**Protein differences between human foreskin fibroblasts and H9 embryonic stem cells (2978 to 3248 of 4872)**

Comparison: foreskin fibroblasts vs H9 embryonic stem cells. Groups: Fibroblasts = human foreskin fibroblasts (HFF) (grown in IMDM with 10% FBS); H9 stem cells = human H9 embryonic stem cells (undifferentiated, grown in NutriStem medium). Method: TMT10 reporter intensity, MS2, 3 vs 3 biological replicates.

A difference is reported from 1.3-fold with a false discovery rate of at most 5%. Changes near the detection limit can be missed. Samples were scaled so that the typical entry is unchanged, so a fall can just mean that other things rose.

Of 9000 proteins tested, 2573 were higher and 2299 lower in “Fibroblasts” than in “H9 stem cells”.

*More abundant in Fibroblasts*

| gene | accession | protein name | fold | q |
| --- | --- | --- | --- | --- |
| CLIC4 | Q9Y696 | Chloride intracellular channel protein 4 | 1.7× | 8e-07 |
| VPS35L | Q7Z3J2 | VPS35 endosomal protein-sorting factor-like | 1.7× | 7e-07 |
| FDX2 | Q6P4F2 | Ferredoxin-2, mitochondrial | 1.7× | 2e-05 |
| SQSTM1 | Q13501 | Sequestosome-1 | 1.7× | 3e-07 |
| CENPB | P07199 | Major centromere autoantigen B | 1.7× | 2e-07 |
| VPS13C | Q709C8 | Intermembrane lipid transfer protein VPS13C | 1.7× | 8e-08 |
| TEX2 | Q8IWB9 | Testis-expressed protein 2 | 1.7× | 1e-05 |
| RPS6KA3 | P51812 | Ribosomal protein S6 kinase alpha-3 | 1.7× | 8e-08 |
| SCRN2 | Q96FV2 | Secernin-2 | 1.7× | 4e-06 |
| NHLRC2 | Q8NBF2 | NHL repeat-containing protein 2 | 1.7× | 8e-08 |
| STAM | Q92783 | Signal transducing adapter molecule 1 | 1.7× | 6e-08 |
| DOHH | Q9BU89 | Deoxyhypusine hydroxylase | 1.7× | 1e-07 |
| ATP6V1H | Q9UI12 | V-type proton ATPase subunit H | 1.7× | 8e-08 |
| RALGPS2 | Q86X27 | Ras-specific guanine nucleotide-releasing factor RalGPS2 | 1.7× | 8e-08 |
| RAB11FIP2 | Q7L804 | Rab11 family-interacting protein 2 | 1.7× | 7e-06 |
| PPP1R12A | O14974 | Protein phosphatase 1 regulatory subunit 12A | 1.7× | 8e-08 |
| GPSM1 | Q86YR5 | G-protein-signaling modulator 1 | 1.7× | 7e-08 |
| SP110 | Q9HB58 | Sp110 nuclear body protein | 1.7× | 5e-05 |
| CC2D1B | Q5T0F9 | Coiled-coil and C2 domain-containing protein 1B | 1.7× | 1e-07 |
| GPX8 | Q8TED1 | Probable glutathione peroxidase 8 | 1.7× | 8e-08 |
| RGS19 | P49795 | Regulator of G-protein signaling 19 | 1.7× | 5e-05 |
| ZNF865 | P0CJ78 | Zinc finger protein 865 | 1.7× | 1e-05 |
| MCAM | P43121 | Cell surface glycoprotein MUC18 | 1.7× | 8e-08 |
| PGM1 | P36871 | Phosphoglucomutase-1 | 1.7× | 3e-07 |
| LAMB1 | P07942 | Laminin subunit beta-1 | 1.7× | 7e-08 |
| SDK1 | Q7Z5N4 | Protein sidekick-1 | 1.7× | 5e-05 |
| KRIT1 | O00522 | Krev interaction trapped protein 1 | 1.7× | 7e-05 |
| RALB | P11234 | Ras-related protein Ral-B | 1.7× | 3e-07 |
| GSS | P48637 | Glutathione synthetase | 1.7× | 7e-08 |
| P3H4 | Q92791 | Endoplasmic reticulum protein SC65 | 1.7× | 8e-08 |
| PRKAG1 | P54619 | 5'-AMP-activated protein kinase subunit gamma-1 | 1.7× | 8e-08 |
| STXBP6 | Q8NFX7 | Syntaxin-binding protein 6 | 1.7× | 6e-06 |
| CCM2 | Q9BSQ5 | Cerebral cavernous malformations 2 protein | 1.7× | 1e-05 |
| JAM3 | Q9BX67 | Junctional adhesion molecule C | 1.7× | 1e-06 |
| DCTN2 | Q13561 | Dynactin subunit 2 | 1.7× | 5e-07 |
| SCFD2 | Q8WU76 | Sec1 family domain-containing protein 2 | 1.7× | 1e-07 |
| GBF1 | Q92538 | Golgi-specific brefeldin A-resistance guanine nucleotide exchange factor 1 | 1.7× | 0.0002 |
| TPRG1L | Q5T0D9 | Tumor protein p63-regulated gene 1-like protein | 1.7× | 7e-07 |
| TMEM214 | Q6NUQ4 | Transmembrane protein 214 | 1.7× | 8e-08 |
| SDC1 | P18827 | Syndecan-1 | 1.7× | 3e-07 |
| NDN | Q99608 | Necdin | 1.7× | 2e-05 |
| TOR1AIP1 | Q5JTV8 | Torsin-1A-interacting protein 1 | 1.7× | 9e-08 |
| KTN1 | Q86UP2 | Kinectin | 1.7× | 9e-08 |
| RAB1A | P62820 | Ras-related protein Rab-1A | 1.7× | 3e-07 |
| CCNDBP1 | O95273 | Cyclin-D1-binding protein 1 | 1.7× | 2e-05 |
| PRAG1 | Q86YV5 | Inactive tyrosine-protein kinase PRAG1 | 1.7× | 5e-06 |
| PPP2R3A | Q06190 | Serine/threonine-protein phosphatase 2A regulatory subunit B'' subunit alpha | 1.7× | 3e-07 |
| NDFIP2 | Q9NV92 | NEDD4 family-interacting protein 2 | 1.7× | 3e-05 |
| CLCN7 | P51798 | H(+)/Cl(-) exchange transporter 7 | 1.7× | 1e-07 |
| GALNT10 | Q86SR1 | Polypeptide N-acetylgalactosaminyltransferase 10 | 1.7× | 2e-05 |
| SIX3 | O95343 | Homeobox protein SIX3 | 1.6× | 1e-06 |
| SPPL2A | Q8TCT8 | Signal peptide peptidase-like 2A | 1.6× | 2e-07 |
| HARS1 | P12081 | Histidine--tRNA ligase, cytoplasmic | 1.6× | 9e-08 |
| PLXNB2 | O15031 | Plexin-B2 | 1.6× | 1e-07 |
| PGRMC2 | O15173 | Membrane-associated progesterone receptor component 2 | 1.6× | 2e-07 |
| AMPD2 | Q01433 | AMP deaminase 2 | 1.6× | 1e-07 |
| SLITRK4 | Q8IW52 | SLIT and NTRK-like protein 4 | 1.6× | 4e-06 |
| RAB27A | P51159 | Ras-related protein Rab-27A | 1.6× | 2e-05 |
| FURIN | P09958 | Furin | 1.6× | 0.0004 |
| SOS1 | Q07889 | Son of sevenless homolog 1 | 1.6× | 1e-06 |
| TMOD3 | Q9NYL9 | Tropomodulin-3 | 1.6× | 1e-07 |
| TRIM3 | O75382 | Tripartite motif-containing protein 3 | 1.6× | 2e-06 |
| BBS5 | Q8N3I7 | BBSome complex member BBS5 | 1.6× | 7e-05 |
| RAB21 | Q9UL25 | Ras-related protein Rab-21 | 1.6× | 4e-07 |
| PCYT1A | P49585 | Choline-phosphate cytidylyltransferase A | 1.6× | 9e-08 |
| KIF3B | O15066 | Kinesin-like protein KIF3B | 1.6× | 1e-07 |
| PTGFRN | Q9P2B2 | Prostaglandin F2 receptor negative regulator | 1.6× | 2e-06 |
| RALA | P11233 | Ras-related protein Ral-A | 1.6× | 9e-08 |
| TNFRSF1A | P19438 | Tumor necrosis factor receptor superfamily member 1A | 1.6× | 0.0001 |
| LCORL | A0A1B0GVP4 | Ligand dependent nuclear receptor corepressor like | 1.6× | 2e-06 |
| DSE | Q9UL01 | Dermatan-sulfate epimerase | 1.6× | 3e-07 |
| TMEM70 | Q9BUB7 | Transmembrane protein 70, mitochondrial | 1.6× | 0.008 |
| CLCC1 | Q96S66 | Chloride channel CLIC-like protein 1 | 1.6× | 1e-07 |
| SEC13 | P55735 | Protein SEC13 homolog | 1.6× | 1e-07 |
| PPP1R14B | Q96C90 | Protein phosphatase 1 regulatory subunit 14B | 1.6× | 6e-05 |
| HDAC7 | Q8WUI4 | Histone deacetylase 7 | 1.6× | 1e-07 |
| MRPS21 | P82921 | Small ribosomal subunit protein bS21m | 1.6× | 5e-05 |
| B3GAT3 | O94766 | Galactosylgalactosylxylosylprotein 3-beta-glucuronosyltransferase 3 | 1.6× | 3e-07 |
| ME3 | Q16798 | NADP-dependent malic enzyme, mitochondrial | 1.6× | 8e-07 |
| EFEMP1 | Q12805 | EGF-containing fibulin-like extracellular matrix protein 1 | 1.6× | 4e-07 |
| RIOK3 | O14730 | Serine/threonine-protein kinase RIO3 | 1.6× | 8e-07 |
| HADHB | P55084 | Trifunctional enzyme subunit beta, mitochondrial | 1.6× | 1e-07 |
| SDCBP | O00560 | Syntenin-1 | 1.6× | 1e-07 |
| TRIM22 | Q8IYM9 | E3 ubiquitin-protein ligase TRIM22 | 1.6× | 2e-06 |
| DHRS1 | Q96LJ7 | Dehydrogenase/reductase SDR family member 1 | 1.6× | 3e-07 |
| ZFAND2B | Q8WV99 | AN1-type zinc finger protein 2B | 1.6× | 8e-05 |
| AKR7A2 | O43488 | Aflatoxin B1 aldehyde reductase member 2 | 1.6× | 1e-07 |
| SDF4 | Q9BRK5 | 45 kDa calcium-binding protein | 1.6× | 3e-07 |
| ERP44 | Q9BS26 | Endoplasmic reticulum resident protein 44 | 1.6× | 8e-08 |
| VPS37A | Q8NEZ2 | Vacuolar protein sorting-associated protein 37A | 1.6× | 7e-07 |
| PPP1R14C | Q8TAE6 | Protein phosphatase 1 regulatory subunit 14C | 1.6× | 0.0003 |
| BCS1L | Q9Y276 | Mitochondrial chaperone BCS1 | 1.6× | 1e-06 |
| RAI1 | Q7Z5J4 | Retinoic acid-induced protein 1 | 1.6× | 5e-07 |
| WASHC5 | Q12768 | WASH complex subunit 5 | 1.6× | 1e-07 |
| KIRREL1 | Q96J84 | Kin of IRRE-like protein 1 | 1.6× | 1e-07 |
| SELENOS | Q9BQE4 | Selenoprotein S | 1.6× | 9e-07 |
| TMED2 | Q15363 | Transmembrane emp24 domain-containing protein 2 | 1.6× | 1e-07 |
| REXO2 | Q9Y3B8 | Oligoribonuclease, mitochondrial | 1.6× | 1e-07 |
| GK/GK3 | P32189 | Glycerol kinase | 1.6× | 2e-07 |
| GCLM | P48507 | Glutamate--cysteine ligase regulatory subunit | 1.6× | 1e-07 |
| ABHD5 | Q8WTS1 | 1-acylglycerol-3-phosphate O-acyltransferase ABHD5 | 1.6× | 0.0001 |
| KNDC1 | Q76NI1 | Kinase non-catalytic C-lobe domain-containing protein 1 | 1.6× | 0.0001 |
| LIG4 | P49917 | DNA ligase 4 | 1.6× | 3e-06 |
| ESD | P10768 | S-formylglutathione hydrolase | 1.6× | 1e-07 |
| ACBD5 | B7Z2R7 | Acyl-CoA-binding domain-containing protein 5 | 1.6× | 1e-07 |
| TECPR1 | Q7Z6L1 | Tectonin beta-propeller repeat-containing protein 1 | 1.6× | 0.0003 |
| RELB | Q01201 | Transcription factor RelB | 1.6× | 9e-06 |
| IDS | P22304 | Iduronate 2-sulfatase | 1.6× | 0.0002 |
| SSR4 | P51571 | Translocon-associated protein subunit delta | 1.6× | 2e-07 |
| UVRAG | Q9P2Y5 | UV radiation resistance-associated gene protein | 1.6× | 8e-05 |
| TOR1B | O14657 | Torsin-1B | 1.6× | 1e-07 |
| PPP3CA | Q08209 | Protein phosphatase 3 catalytic subunit alpha | 1.6× | 1e-07 |
| ROCK2 | O75116 | Rho-associated protein kinase 2 | 1.6× | 1e-07 |
| RUSF1 | Q96GQ5 | RUS family member 1 | 1.6× | 8e-07 |
| UNC93B1 | Q9H1C4 | Protein unc-93 homolog B1 | 1.6× | 0.0007 |
| RASSF8 | Q8NHQ8 | Ras association domain-containing protein 8 | 1.6× | 2e-05 |
| ZBED6 | P86452 | Zinc finger BED domain-containing protein 6 | 1.6× | 0.0002 |
| EGLN1 | Q9GZT9 | Egl nine homolog 1 | 1.6× | 2e-05 |
| INPP5A | Q14642 | Inositol polyphosphate-5-phosphatase A | 1.6× | 2e-07 |
| PON2 | Q15165 | Serum paraoxonase/arylesterase 2 | 1.6× | 1e-07 |
| ACTB | P60709 | Actin, cytoplasmic 1 | 1.6× | 1e-07 |
| BLVRA | P53004 | Biliverdin reductase A | 1.6× | 1e-07 |
| LPP | Q93052 | Lipoma-preferred partner | 1.6× | 1e-07 |
| OVCA2 | Q8WZ82 | Esterase OVCA2 | 1.6× | 3e-06 |
| HEBP1 | Q9NRV9 | Heme-binding protein 1 | 1.6× | 1e-07 |
| PPIE | Q9UNP9 | Peptidyl-prolyl cis-trans isomerase E | 1.6× | 2e-06 |
| TAPT1 | Q6NXT6 | Transmembrane anterior posterior transformation protein 1 homolog | 1.6× | 1e-05 |
| INTS5 | Q6P9B9 | Integrator complex subunit 5 | 1.6× | 2e-07 |
| ACAP2 | Q15057 | Arf-GAP with coiled-coil, ANK repeat and PH domain-containing protein 2 | 1.6× | 1e-07 |
| FKBP11 | Q9NYL4 | Peptidyl-prolyl cis-trans isomerase FKBP11 | 1.6× | 7e-06 |
| ERN1 | O75460 | Serine/threonine-protein kinase/endoribonuclease IRE1 | 1.6× | 0.008 |
| TBC1D10B | Q4KMP7 | TBC1 domain family member 10B | 1.6× | 1e-07 |
| CDC42EP2 | O14613 | Cdc42 effector protein 2 | 1.6× | 2e-06 |
| PLIN2 | Q99541 | Perilipin-2 | 1.6× | 5e-07 |
| RAB3IL1 | Q8TBN0 | Guanine nucleotide exchange factor for Rab-3A | 1.6× | 2e-06 |

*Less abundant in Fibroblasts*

| gene name | protein id | protein | fold | q |
| --- | --- | --- | --- | --- |
| NCAPD2 | Q15021 | Condensin complex subunit 1 | 1.5× | 6e-07 |
| GTPBP6 | O43824 | Putative GTP-binding protein 6 | 1.5× | 6e-07 |
| FAR1 | Q8WVX9 | Fatty acyl-CoA reductase 1 | 1.5× | 1e-06 |
| C19orf53 | Q9UNZ5 | Leydig cell tumor 10 kDa protein homolog | 1.5× | 6e-07 |
| ZC3H15 | Q8WU90 | Zinc finger CCCH domain-containing protein 15 | 1.5× | 4e-05 |
| ZNF260 | Q3ZCT1 | Zinc finger protein 260 | 1.5× | 0.0003 |
| TCF12 | Q99081 | Transcription factor 12 | 1.5× | 5e-07 |
| NOP2 | P46087 | 28S rRNA (cytosine(4447)-C(5))-methyltransferase | 1.5× | 7e-07 |
| KLHDC7A | Q5VTJ3 | Kelch domain-containing protein 7A | 1.5× | 0.0009 |
| BANP | Q8N9N5 | Protein BANP | 1.5× | 3e-05 |
| DHX37 | Q8IY37 | Probable ATP-dependent RNA helicase DHX37 | 1.5× | 6e-07 |
| SRSF9 | Q13242 | Serine/arginine-rich splicing factor 9 | 1.5× | 6e-07 |
| PES1 | O00541 | Pescadillo homolog | 1.5× | 6e-07 |
| KNSTRN | Q9Y448 | Small kinetochore-associated protein | 1.5× | 3e-06 |
| RPL34 | P49207 | Large ribosomal subunit protein eL34 | 1.5× | 6e-07 |
| YTHDF1 | Q9BYJ9 | YTH domain-containing family protein 1 | 1.5× | 7e-06 |
| SAT2 | Q96F10 | Thialysine N-epsilon-acetyltransferase | 1.5× | 2e-05 |
| ZNF106 | Q9H2Y7 | Zinc finger protein 106 | 1.5× | 7e-07 |
| NSUN6 | Q8TEA1 | tRNA (cytosine(72)-C(5))-methyltransferase NSUN6 | 1.5× | 7e-07 |
| ARL5A | Q9Y689 | ADP-ribosylation factor-like protein 5A | 1.5× | 6e-05 |
| TAF12 | Q16514 | Transcription initiation factor TFIID subunit 12 | 1.5× | 9e-05 |
| SLIRP | Q9GZT3 | SRA stem-loop-interacting RNA-binding protein, mitochondrial | 1.5× | 2e-06 |
| NPM3 | O75607 | Nucleoplasmin-3 | 1.5× | 2e-06 |
| NCK2 | O43639 | Cytoplasmic protein NCK2 | 1.5× | 7e-07 |
| U2AF2 | P26368 | Splicing factor U2AF 65 kDa subunit | 1.5× | 6e-07 |
| KLHDC4 | Q8TBB5 | Kelch domain-containing protein 4 | 1.5× | 1e-06 |
| SYMPK | Q92797 | Symplekin | 1.5× | 6e-07 |
| DDX39B | Q13838 | Spliceosome RNA helicase DDX39B | 1.5× | 7e-07 |
| PIK3C2B | O00750 | Phosphatidylinositol 4-phosphate 3-kinase C2 domain-containing subunit beta | 1.5× | 0.0001 |
| TFCP2 | Q12800 | Alpha-globin transcription factor CP2 | 1.5× | 7e-07 |
| MAN1C1 | Q9NR34 | Mannosyl-oligosaccharide 1,2-alpha-mannosidase IC | 1.5× | 0.0004 |
| ASH2L | Q9UBL3 | Set1/Ash2 histone methyltransferase complex subunit ASH2 | 1.5× | 4e-05 |
| H1-10 | Q92522 | Histone H1.10 | 1.5× | 7e-07 |
| ACSL4 | O60488 | Long-chain-fatty-acid--CoA ligase 4 | 1.5× | 6e-07 |
| NXF1 | Q9UBU9 | Nuclear RNA export factor 1 | 1.5× | 7e-07 |
| THOC2 | Q8NI27 | THO complex subunit 2 | 1.5× | 6e-07 |
| DGCR8 | Q8WYQ5 | Microprocessor complex subunit DGCR8 | 1.5× | 3e-06 |
| WDR33 | Q9C0J8 | pre-mRNA 3' end processing protein WDR33 | 1.5× | 1e-06 |
| CCNL1 | Q9UK58 | Cyclin-L1 | 1.5× | 9e-06 |
| MTHFD2 | P13995 | Bifunctional methylenetetrahydrofolate dehydrogenase/cyclohydrolase, mitochondrial | 1.4× | 7e-07 |
| INO80 | Q9ULG1 | Chromatin-remodeling ATPase INO80 | 1.4× | 4e-05 |
| CDC42BPG | Q6DT37 | Serine/threonine-protein kinase MRCK gamma | 1.4× | 6e-05 |
| DDX18 | Q9NVP1 | ATP-dependent RNA helicase DDX18 | 1.4× | 8e-07 |
| FKBP3 | Q00688 | Peptidyl-prolyl cis-trans isomerase FKBP3 | 1.4× | 9e-07 |
| RAD50 | Q92878 | DNA repair protein RAD50 | 1.4× | 6e-07 |
| CCDC71 | Q8IV32 | Coiled-coil domain-containing protein 71 | 1.4× | 9e-06 |
| BRD8 | Q9H0E9 | Bromodomain-containing protein 8 | 1.4× | 7e-07 |
| SYT1 | P21579 | Synaptotagmin-1 | 1.4× | 8e-07 |
| NOA1 | Q8NC60 | Nitric oxide-associated protein 1 | 1.4× | 7e-07 |
| GAR1 | Q9NY12 | H/ACA ribonucleoprotein complex subunit 1 | 1.4× | 2e-06 |
| POLE | Q07864 | DNA polymerase epsilon catalytic subunit A | 1.4× | 7e-07 |
| KIN | O60870 | DNA/RNA-binding protein KIN17 | 1.4× | 3e-06 |
| PM20D2 | Q8IYS1 | Xaa-Arg dipeptidase | 1.4× | 5e-06 |
| NME3 | Q13232 | Nucleoside diphosphate kinase 3 | 1.4× | 1e-06 |
| WDR36 | Q8NI36 | WD repeat-containing protein 36 | 1.4× | 7e-07 |
| ZNF689 | Q96CS4 | Zinc finger protein 689 | 1.4× | 0.0008 |
| SAFB2 | Q14151 | Scaffold attachment factor B2 | 1.4× | 7e-07 |
| DTX2 | Q86UW9 | Probable E3 ubiquitin-protein ligase DTX2 | 1.4× | 0.0007 |
| NUDT16L1 | Q9BRJ7 | Tudor-interacting repair regulator protein | 1.4× | 8e-07 |
| TTF2 | Q9UNY4 | Transcription termination factor 2 | 1.4× | 8e-07 |
| IK | Q13123 | Protein Red | 1.4× | 8e-07 |
| NUP160 | Q12769 | Nuclear pore complex protein Nup160 | 1.4× | 1e-06 |
| SRSF5 | Q13243 | Serine/arginine-rich splicing factor 5 | 1.4× | 2e-06 |
| TOX | O94900 | Thymocyte selection-associated high mobility group box protein TOX | 1.4× | 4e-05 |
| EPPK1 | P58107 | Epiplakin | 1.4× | 7e-07 |
| HSPA4 | P34932 | Heat shock 70 kDa protein 4 | 1.4× | 8e-07 |
| TEFM | Q96QE5 | Transcription elongation factor, mitochondrial | 1.4× | 4e-06 |
| GTPBP8 | Q8N3Z3 | GTP-binding protein 8 | 1.4× | 2e-05 |
| UHRF2 | Q96PU4 | E3 ubiquitin-protein ligase UHRF2 | 1.4× | 8e-07 |
| LSM14A | Q8ND56 | Protein LSM14 homolog A | 1.4× | 8e-07 |
| SMARCB1 | Q12824 | SWI/SNF-related matrix-associated actin-dependent regulator of chromatin subfamily B member 1 | 1.4× | 8e-07 |
| HASPIN | Q8TF76 | Serine/threonine-protein kinase haspin | 1.4× | 8e-05 |
| DCAF1 | Q9Y4B6 | DDB1- and CUL4-associated factor 1 | 1.4× | 8e-07 |
| UBE2E3 | Q969T4 | Ubiquitin-conjugating enzyme E2 E3 | 1.4× | 4e-06 |
| ZNF706 | Q9Y5V0 | Zinc finger protein 706 | 1.4× | 0.0002 |
| SNRNP48 | Q6IEG0 | U11/U12 small nuclear ribonucleoprotein 48 kDa protein | 1.4× | 3e-05 |
| DIPK2A | Q8NDZ4 | Divergent protein kinase domain 2A | 1.4× | 3e-06 |
| HAUS1 | Q96CS2 | HAUS augmin-like complex subunit 1 | 1.4× | 3e-06 |
| REXO4 | Q9GZR2 | RNA exonuclease 4 | 1.4× | 8e-07 |
| SRSF6 | Q13247 | Serine/arginine-rich splicing factor 6 | 1.4× | 8e-07 |
| RPAP1 | Q9BWH6 | RNA polymerase II-associated protein 1 | 1.4× | 3e-06 |
| ZFP64 | Q9NTW7 | Zinc finger protein 64 | 1.4× | 2e-05 |
| RANBP1 | P43487 | Ran-specific GTPase-activating protein | 1.4× | 8e-07 |
| UBAP2 | Q5T6F2 | Ubiquitin-associated protein 2 | 1.4× | 1e-06 |
| NGRN | Q9NPE2 | Neugrin | 1.4× | 3e-05 |
| MRPS14 | O60783 | Small ribosomal subunit protein uS14m | 1.4× | 0.004 |
| APEX1 | P27695 | DNA repair nuclease/redox regulator APEX1 | 1.4× | 8e-07 |
| QRSL1 | Q9H0R6 | Glutamyl-tRNA(Gln) amidotransferase subunit A, mitochondrial | 1.4× | 7e-07 |
| TAF6L | Q9Y6J9 | TAF6-like RNA polymerase II p300/CBP-associated factor-associated factor 65 kDa subunit 6L | 1.4× | 2e-06 |
| SF3B6 | Q9Y3B4 | Splicing factor 3B subunit 6 | 1.4× | 3e-06 |
| RSBN1L | Q6PCB5 | Lysine-specific demethylase RSBN1L | 1.4× | 1e-06 |
| TELO2 | Q9Y4R8 | Telomere length regulation protein TEL2 homolog | 1.4× | 9e-07 |
| DIS3 | Q9Y2L1 | Exosome complex exonuclease RRP44 | 1.4× | 8e-07 |
| NUP155 | O75694 | Nuclear pore complex protein Nup155 | 1.4× | 8e-07 |
| DHX33 | Q9H6R0 | ATP-dependent RNA helicase DHX33 | 1.4× | 1e-06 |
| TARDBP | Q13148 | TAR DNA-binding protein 43 | 1.4× | 2e-06 |
| TARS2 | Q9BW92 | Threonine--tRNA ligase, mitochondrial | 1.4× | 8e-07 |
| PRKRIP1 | Q9H875 | PRKR-interacting protein 1 | 1.4× | 2e-06 |
| POLE2 | P56282 | DNA polymerase epsilon subunit 2 | 1.4× | 1e-06 |
| SOX15 | O60248 | Transcription factor SOX-15 | 1.4× | 0.02 |
| IGSF3 | O75054 | Immunoglobulin superfamily member 3 | 1.4× | 4e-05 |
| SMC4 | Q9NTJ3 | Structural maintenance of chromosomes protein 4 | 1.4× | 8e-07 |
| NLE1 | Q9NVX2 | Notchless protein homolog 1 | 1.4× | 2e-06 |
| CIR1 | Q86X95 | Corepressor interacting with RBPJ 1 | 1.4× | 4e-05 |
| RBM23 | Q86U06 | Probable RNA-binding protein 23 | 1.4× | 7e-05 |
| PASK | Q96RG2 | PAS domain-containing serine/threonine-protein kinase | 1.4× | 3e-06 |
| SPHK2 | A0A075B7A1 | sphingosine kinase | 1.4× | 0.002 |
| FAU | P62861 | Ubiquitin-like FUBI-ribosomal protein eS30 fusion protein | 1.4× | 3e-05 |
| PRR36 | Q9H6K5 | Proline-rich protein 36 | 1.4× | 2e-06 |
| SKIL | P12757 | Ski-like protein | 1.4× | 0.002 |
| TIA1 | P31483 | Cytotoxic granule associated RNA binding protein TIA1 | 1.4× | 1e-06 |
| FBXW4 | P57775 | F-box/WD repeat-containing protein 4 | 1.4× | 0.0002 |
| LAGE3 | Q14657 | EKC/KEOPS complex subunit LAGE3 | 1.4× | 4e-05 |
| SOD1 | P00441 | Superoxide dismutase [Cu-Zn] | 1.4× | 9e-07 |
| ARMCX5 | Q6P1M9 | Armadillo repeat-containing X-linked protein 5 | 1.4× | 0.002 |
| LIN7C | Q9NUP9 | Protein lin-7 homolog C | 1.4× | 9e-07 |
| MRPS12 | O15235 | Small ribosomal subunit protein uS12m | 1.4× | 2e-06 |
| RPL37 | P61927 | Large ribosomal subunit protein eL37 | 1.4× | 9e-07 |
| MRPL52 | Q86TS9 | Large ribosomal subunit protein mL52 | 1.4× | 4e-06 |
| SF3A3 | Q12874 | Splicing factor 3A subunit 3 | 1.4× | 1e-06 |
| TIMM17B | O60830 | Mitochondrial import inner membrane translocase subunit Tim17-B | 1.4× | 3e-05 |
| EPB41L5 | Q9HCM4 | Band 4.1-like protein 5 | 1.4× | 7e-07 |
| ZNF652 | Q9Y2D9 | Zinc finger protein 652 | 1.4× | 0.0003 |
| PTBP1 | A0A0U1RRM4 | Polypyrimidine tract-binding protein 1 | 1.4× | 9e-07 |
| UBE2D1/UBE2D4 | P51668 | Ubiquitin-conjugating enzyme E2 D1 | 1.4× | 0.002 |
| EHMT2 | Q96KQ7 | Histone-lysine N-methyltransferase EHMT2 | 1.4× | 6e-07 |
| PAPPA | Q13219 | Pappalysin-1 | 1.4× | 2e-05 |
| MRPL19 | P49406 | Large ribosomal subunit protein bL19m | 1.4× | 4e-06 |
| HNRNPAB | Q99729 | Heterogeneous nuclear ribonucleoprotein A/B | 1.4× | 2e-06 |
| PDZD11 | Q5EBL8 | PDZ domain-containing protein 11 | 1.4× | 4e-06 |
| RTN4IP1 | Q8WWV3 | NAD(P)H oxidoreductase RTN4IP1, mitochondrial | 1.4× | 2e-06 |
| TCF3 | P15923 | Transcription factor E2-alpha | 1.4× | 4e-05 |
| SYNGR2 | O43760 | Synaptogyrin-2 | 1.4× | 3e-06 |
| FAM169A | Q9Y6X4 | Soluble lamin-associated protein of 75 kDa | 1.4× | 2e-05 |
| TRAP1 | Q12931 | Heat shock protein 75 kDa, mitochondrial | 1.4× | 8e-07 |
| TCEA1 | P23193 | Transcription elongation factor A protein 1 | 1.4× | 9e-07 |